Title: Trypanosoma cruzi Tc00.1047053504427.250 Ubiquitin-activating enzyme E1, putative [Q4DYM1]

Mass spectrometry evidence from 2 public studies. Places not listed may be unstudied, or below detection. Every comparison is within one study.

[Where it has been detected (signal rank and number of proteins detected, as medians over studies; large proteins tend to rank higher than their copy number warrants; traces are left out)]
- epimastigotes | no. 350 of 7500 (1 study)
- amastigotes | no. 520 of 4700 (1 study)
- trypomastigotes | no. 520 of 3400 (1 study)
- cultured cells | no. 720 of 1900 (1 study)
- cultured cells | no. 750 of 1900 (1 study)